## Gallus gallus TAOK1 (Protein kinase domain-containing protein)

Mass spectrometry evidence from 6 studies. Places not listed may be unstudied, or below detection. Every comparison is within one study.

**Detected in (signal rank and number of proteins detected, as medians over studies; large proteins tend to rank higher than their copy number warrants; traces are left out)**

- brain	#1500 of 6300 (1 study)
- bursa of Fabricius (Gallus gallus with Reticuloendotheliosis virus)	#3100 of 5600 (1 study)
- midbrain	#3300 of 5800 (1 study)
- chondrogenic micromass culture	#3500 of 5900 (1 study)
- DT40 cells	#4200 of 6100 (1 study)

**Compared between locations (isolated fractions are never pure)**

- Gallus gallus embryo cells; migrasomes (collagen) vs cell body: 2× higher (n=3)